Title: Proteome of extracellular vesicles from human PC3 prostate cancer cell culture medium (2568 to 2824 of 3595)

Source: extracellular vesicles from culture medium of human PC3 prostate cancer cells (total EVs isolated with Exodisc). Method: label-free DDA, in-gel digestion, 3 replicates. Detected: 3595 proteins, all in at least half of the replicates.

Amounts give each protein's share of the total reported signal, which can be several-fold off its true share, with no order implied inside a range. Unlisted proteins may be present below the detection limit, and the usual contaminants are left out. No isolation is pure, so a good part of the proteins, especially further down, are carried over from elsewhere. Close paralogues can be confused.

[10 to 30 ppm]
AADAT [Q8N5Z0]  known location: mitochondrion
ABCD1 [P33897]  known location: peroxisome and mitochondrion
ACP6 [Q9NPH0]  known location: mitochondrion
ACSM3 [Q53FZ2]  known location: mitochondrion
ADD1 [P35611]  known location: cytoplasm and cytoskeleton
ADD3 [Q9UEY8]  known location: cytoplasm and cytoskeleton
ADGRE5 [P48960]  known location: cell membrane and secreted
AKR1C2 [P52895]  known location: cytoplasm and cytosol
ALG1 [Q9BT22]  known location: endoplasmic reticulum
ANAPC7 [Q9UJX3]  known location: cytoplasm and cytoskeleton
ARFIP2 [P53365]  known location: Golgi
ARHGAP29 [Q52LW3]
ARHGEF1 [Q92888]  known location: cytoplasm and membrane
ARHGEF16 [Q5VV41]  known location: cytoplasm
ARMT1 [Q9H993]
ATP2B1 [P20020]  known location: cell membrane and basolateral cell membrane
AUP1 [Q9Y679]  known location: endoplasmic reticulum and lipid droplet
BAZ1B [Q9UIG0]  known location: nucleus
BCAS2 [O75934]  known location: nucleus and nucleolus
BCLAF1 [Q9NYF8]  known location: cytoplasm and nucleus
BMS1 [Q14692]  known location: nucleus and nucleolus
BTF3 [P20290]  known location: cytoplasm and nucleus
CALD1 [Q05682]  known location: cytoplasm and cytoskeleton
CBX5 [P45973]  known location: nucleus and chromosome
CCNT1 [O60563]  known location: nucleus
CCNY [Q8ND76]  known location: cell membrane and nucleus
CDC5L [Q99459]  known location: nucleus and cytoplasm
CERS2 [Q96G23]  known location: endoplasmic reticulum
CHMP4B [Q9H444]  known location: cytoplasm and cytosol
CLASP2 [O75122]  known location: cytoplasm and cytoskeleton
CLN5 [O75503]  known location: lysosome and membrane
CLSTN3 [Q9BQT9]  known location: postsynaptic cell membrane and endoplasmic reticulum
CMIP [Q8IY22]  known location: nucleus and cytoplasm
CNOT11 [Q9UKZ1]  known location: cytoplasm and nucleus
CNOT3 [O75175]  known location: cytoplasm and nucleus
COPS7A [Q9UBW8]  known location: cytoplasm and nucleus
COPS7B [Q9H9Q2]  known location: cytoplasm and nucleus
CTSF [Q9UBX1]  known location: lysosome
CUL1 [Q13616]
DAB2 [P98082]  known location: cytoplasm and cytoplasmic vesicle
DAD1 [P61803]  known location: endoplasmic reticulum
DAP3 [P51398]  known location: mitochondrion
DBNL [Q9UJU6]  known location: cytoplasm and cytoskeleton
DCAF8 [Q5TAQ9]  known location: nucleus and cytoplasm
DCK [P27707]  known location: nucleus
DDX41 [Q9UJV9]  known location: nucleus and cytoplasm
DFFA [O00273]  known location: cytoplasm
DHRS4 [Q9BTZ2]  known location: peroxisome and nucleus
DPH5 [Q9H2P9]
DPP4 [P27487]  known location: secreted and cell membrane
DPYSL3 [Q14195]  known location: cytoplasm and cell projection
DTNB [O60941]  known location: cytoplasm and postsynaptic density
ECSIT [Q9BQ95]  known location: cytoplasm and nucleus
EIF2B5 [Q13144]  known location: cytoplasm and cytosol
ELOC [Q15369]  known location: nucleus
ENDOD1 [O94919]  known location: secreted
EPB41L3 [Q9Y2J2]  known location: cytoplasm and cytoskeleton
EPDR1 [Q9UM22]  known location: lysosome and secreted
EPHX2 [P34913]  known location: cytoplasm and peroxisome
ERAL1 [O75616]  known location: mitochondrion
ETFDH [Q16134]  known location: mitochondrion
EWSR1 [Q01844]  known location: nucleus and cytoplasm
FAF1 [Q9UNN5]  known location: nucleus
FAHD2A [Q96GK7]  known location: mitochondrion
FAM114A2 [Q9NRY5]
FAM98A [Q8NCA5]
FBN2 [P35556]  known location: secreted and extracellular space
FIS1 [Q9Y3D6]  known location: mitochondrion and peroxisome
FKBP11 [Q9NYL4]  known location: membrane
FKBP2 [P26885]  known location: endoplasmic reticulum
FNDC3A [Q9Y2H6]  known location: Golgi
FOCAD [Q5VW36]  known location: cell junction and focal adhesion
FRAS1 [Q86XX4]  known location: cell membrane
FTSJ3 [Q8IY81]  known location: nucleus and nucleolus
GBA2 [Q9HCG7]  known location: endoplasmic reticulum and Golgi
GMPPA [Q96IJ6]  known location: cytoplasm
GNPDA2 [Q8TDQ7]  known location: cytoplasm
GOLPH3 [Q9H4A6]  known location: Golgi and mitochondrion
GPR89B [P0CG08]  known location: Golgi
GRK2 [P25098]  known location: cytoplasm and cell membrane
GRWD1 [Q9BQ67]  known location: nucleus and nucleolus
GTF2F1 [P35269]  known location: nucleus
HAS3 [O00219]  known location: cell membrane and Golgi
HEXA [P06865]  known location: lysosome
HGFAC [Q04756]  known location: secreted
HLTF [Q14527]  known location: cytoplasm and nucleus
HMOX2 [P30519]  known location: microsome membrane and endoplasmic reticulum
HNRNPH2 [P55795]  known location: nucleus and nucleoplasm
HP1BP3 [Q5SSJ5]  known location: nucleus and chromosome
IBA57 [Q5T440]  known location: mitochondrion
IFT27 [Q9BW83]  known location: cell projection and cilium
IPO11 [Q9UI26]  known location: cytoplasm and nucleus
ITSN1 [Q15811]  known location: endomembrane system and synapse
JPT2 [Q9H910]  known location: cytoplasm and nucleus
LLGL2 [Q6P1M3]  known location: cytoplasm
LSG1 [Q9H089]  known location: cytoplasm and endoplasmic reticulum
MAGED1 [Q9Y5V3]  known location: cytoplasm and cell membrane
MAP2 [P11137]  known location: cytoplasm and cytoskeleton
MAP2K4 [P45985]  known location: cytoplasm and nucleus
MDC1 [Q14676]  known location: nucleus and chromosome
MEGF8 [Q7Z7M0]  known location: membrane
METTL13 [Q8N6R0]  known location: cytoplasm and nucleus
MICAL2 [O94851]  known location: nucleus and cytoplasm
MICU1 [Q9BPX6]  known location: mitochondrion
MICU2 [Q8IYU8]  known location: mitochondrion
MINPP1 [Q9UNW1]  known location: endoplasmic reticulum and secreted
MIOS [Q9NXC5]  known location: lysosome
MPRIP [Q6WCQ1]  known location: cytoplasm and cytoskeleton
MPZL2 [O60487]  known location: membrane
MRI1 [Q9BV20]  known location: nucleus and cytoplasm
MRPS25 [P82663]  known location: mitochondrion
MTARC1 [Q5VT66]  known location: mitochondrion and membrane
MTERF3 [Q96E29]  known location: mitochondrion
MTFP1 [Q9UDX5]  known location: mitochondrion
MTHFD1L [Q6UB35]  known location: mitochondrion
MTX2 [O75431]  known location: mitochondrion
MYO5A [Q9Y4I1]
MYO9B [Q13459]  known location: cytoplasm and cell cortex
NDUFA10 [O95299]  known location: mitochondrion
NDUFS7 [O75251]  known location: mitochondrion
NELFCD [Q8IXH7]  known location: nucleus
NFXL1 [Q6ZNB6]  known location: membrane
NHSL3 [Q9P206]
NLRP2 [Q9NX02]  known location: cytoplasm
NMRAL1 [Q9HBL8]  known location: cytoplasm and perinuclear region
NMT2 [O60551]  known location: cytoplasm and membrane
NRBP1 [Q9UHY1]  known location: cytoplasm and cell cortex
NUDCD3 [Q8IVD9]
NUF2 [Q9BZD4]  known location: nucleus and chromosome
OSGEP [Q9NPF4]  known location: cytoplasm and nucleus
PABPN1 [Q86U42]  known location: nucleus and cytoplasm
PAPOLA [P51003]  known location: cytoplasm and nucleus
PCYOX1L [Q8NBM8]  known location: secreted
PEA15 [Q15121]  known location: cytoplasm
PELP1 [Q8IZL8]  known location: nucleus and nucleolus
PGM2L1 [Q6PCE3]  known location: cytoplasm and cytosol
PHF6 [Q8IWS0]  known location: nucleus and nucleolus
PHKG2 [P15735]
PHPT1 [Q9NRX4]  known location: cytoplasm
PIEZO1 [Q92508]  known location: endoplasmic reticulum and cell membrane
PIGK [Q92643]  known location: endoplasmic reticulum
PIP4P2 [Q8N4L2]  known location: late endosome membrane and lysosome
PITPNA [Q00169]  known location: cytoplasm and nucleus
PLBD2 [Q8NHP8]  known location: lysosome
PLEKHF2 [Q9H8W4]  known location: early endosome membrane and endoplasmic reticulum
POLR1A [O95602]  known location: nucleus and nucleolus
PON2 [Q15165]  known location: membrane
PPCS [Q9HAB8]
PPM1F [P49593]
PPP2R5A [Q15172]  known location: cytoplasm and nucleus
PPP6C [O00743]  known location: mitochondrion and cytoplasm
PRIM2 [P49643]
PRP4K [Q13523]  known location: nucleus and chromosome
PSMB9 [P28065]  known location: cytoplasm and nucleus
PYCR2 [Q96C36]  known location: cytoplasm and mitochondrion
QSOX2 [Q6ZRP7]  known location: membrane and secreted
RAB27A [P51159]  known location: membrane and melanosome
RAB6D [Q53S08]
RABL3 [Q5HYI8]
RANBP3 [Q9H6Z4]  known location: cytoplasm and nucleus
RBMX [P38159]  known location: nucleus
RETSAT [Q6NUM9]  known location: endoplasmic reticulum
RFC3 [P40938]  known location: nucleus
RHOT1 [Q8IXI2]  known location: mitochondrion
RPL29 [P47914]  known location: cytoplasm
RPL32 [P62910]  known location: cytoplasm
RRM2 [P31350]  known location: cytoplasm and nucleus
SAFB [Q15424]  known location: nucleus
SBNO1 [A3KN83]  known location: nucleus
SCARB1 [Q8WTV0]  known location: cell membrane and membrane
SDCBP2 [Q9H190]  known location: cytoplasm and nucleus
SDR39U1 [Q9NRG7]
SDSL [Q96GA7]
SF3B4 [Q15427]  known location: nucleus
SH3BGRL [O75368]  known location: cytoplasm and cytosol
SIAE [Q9HAT2]  known location: lysosome and cytoplasm
SLC12A7 [Q9Y666]  known location: cell membrane
SLC19A2 [O60779]  known location: cell membrane
SLC25A20 [O43772]  known location: mitochondrion
SLC35A2 [P78381]  known location: endoplasmic reticulum and Golgi
SLC35F2 [Q8IXU6]  known location: membrane
SMARCC1 [Q92922]  known location: nucleus and cytoplasm
SMARCE1 [Q969G3]  known location: nucleus
SRP14 [P37108]  known location: cytoplasm
STAMBP [O95630]  known location: nucleus and membrane
STK39 [Q9UEW8]  known location: cytoplasm and nucleus
SUGP2 [Q8IX01]  known location: nucleus
SUN2 [Q9UH99]  known location: nucleus and endosome membrane
SURF4 [O15260]  known location: endoplasmic reticulum and Golgi
TARS3 [A2RTX5]  known location: cytoplasm and nucleus
TBCE [Q15813]  known location: cytoplasm and cytoskeleton
TEX264 [Q9Y6I9]  known location: endoplasmic reticulum and cytoplasmic vesicle
TIMMDC1 [Q9NPL8]  known location: mitochondrion
TK1 [P04183]  known location: cytoplasm
TMBIM1 [Q969X1]  known location: membrane and lysosome
TMED3 [Q9Y3Q3]  known location: endoplasmic reticulum and Golgi
TPRG1L [Q5T0D9]  known location: cytoplasmic vesicle and secretory vesicle
TRAPPC4 [Q9Y296]  known location: postsynaptic cell membrane and Golgi
TRIM4 [Q9C037]  known location: cytoplasm
TRIM47 [Q96LD4]  known location: cytoplasm and nucleus
TTC1 [Q99614]
TUBB6 [Q9BUF5]  known location: cytoplasm and cytoskeleton
TVP23C [Q96ET8]  known location: membrane
UBE2E2 [Q96LR5]
UGT2B17 [O75795]  known location: endoplasmic reticulum
URB2 [Q14146]  known location: nucleus and nucleolus
UTP20 [O75691]  known location: nucleus and nucleolus
UTP6 [Q9NYH9]  known location: nucleus and nucleolus
VBP1 [P61758]  known location: cytoplasm and nucleus
VMP1 [Q96GC9]  known location: endoplasmic reticulum and cell membrane
VPS26B [Q4G0F5]  known location: cytoplasm and membrane
VPS51 [Q9UID3]  known location: Golgi and recycling endosome
VPS53 [Q5VIR6]  known location: Golgi and endosome membrane
XPNPEP3 [Q9NQH7]  known location: mitochondrion and cytoplasm
YARS2 [Q9Y2Z4]  known location: mitochondrion
YTHDF1 [Q9BYJ9]  known location: cytoplasm and p-body
YTHDF3 [Q7Z739]  known location: cytoplasm and cytosol
ZC3H15 [Q8WU90]  known location: cytoplasm and nucleus
ZFYVE1 [Q9HBF4]  known location: Golgi and endoplasmic reticulum
ZMPSTE24 [O75844]  known location: endoplasmic reticulum and nucleus

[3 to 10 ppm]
ALG12 [Q9BV10]  known location: endoplasmic reticulum
BTD [P43251]  known location: secreted and extracellular space
CCDC124 [Q96CT7]  known location: cytoplasm and cytoskeleton
DDHD1 [Q8NEL9]  known location: cytoplasm
DNAJB2 [P25686]  known location: cytoplasm and nucleus
EXOC7 [Q9UPT5]  known location: cytoplasm and cytosol
FANCI [Q9NVI1]  known location: nucleus and cytoplasm
GFM2 [Q969S9]  known location: mitochondrion
GGCX [P38435]  known location: endoplasmic reticulum
GORASP2 [Q9H8Y8]  known location: Golgi and endoplasmic reticulum
GRAMD1B [Q3KR37]  known location: endoplasmic reticulum and cell membrane
GSE1 [Q14687]
HINT3 [Q9NQE9]  known location: cytoplasm and nucleus
IL1B [P01584]  known location: cytoplasm and cytosol
KLK3 [P07288]  known location: secreted
MAD2L1 [Q13257]  known location: nucleus and chromosome
MAIP1 [Q8WWC4]  known location: mitochondrion
MARK1 [Q9P0L2]  known location: cell membrane and cytoplasm
NAXD [Q8IW45]  known location: mitochondrion
NCKIPSD [Q9NZQ3]  known location: nucleus
OGFR [Q9NZT2]  known location: cytoplasm and nucleus
PANK4 [Q9NVE7]  known location: cytoplasm
PDLIM1 [O00151]  known location: cytoplasm and cytoskeleton
PHKA1 [P46020]  known location: cell membrane
PPAN [Q9NQ55]  known location: nucleus and nucleolus
RMDN3 [Q96TC7]  known location: mitochondrion and cytoplasm
RPL22L1 [Q6P5R6]
SLC30A1 [Q9Y6M5]  known location: cell membrane and basolateral cell membrane
SLC39A7 [Q92504]  known location: endoplasmic reticulum and Golgi
SLTM [Q9NWH9]  known location: nucleus
TBCEL [Q5QJ74]  known location: cytoplasm and cytoskeleton
TM9SF1 [O15321]  known location: lysosome and cytoplasmic vesicle
TNC [P24821]  known location: secreted and extracellular space
TRNT1 [Q96Q11]  known location: mitochondrion and cytoplasm
TSKU [Q8WUA8]  known location: secreted
TUBA1A [Q71U36]  known location: cytoplasm and cytoskeleton
USP19 [O94966]  known location: endoplasmic reticulum